# A0A3Q7HZM0 (PX domain-containing protein), Solanum lycopersicum

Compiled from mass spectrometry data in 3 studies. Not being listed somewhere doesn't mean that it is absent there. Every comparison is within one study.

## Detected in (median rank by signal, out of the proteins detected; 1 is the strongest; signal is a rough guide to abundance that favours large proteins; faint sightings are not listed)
leaf — no. 100 of 2100 (1 study)
stamen — no. 210 of 2100 (1 study)

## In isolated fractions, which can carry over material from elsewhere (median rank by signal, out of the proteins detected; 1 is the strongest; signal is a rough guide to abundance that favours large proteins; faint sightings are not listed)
phloem exudate — no. 290 of 1900 (1 study)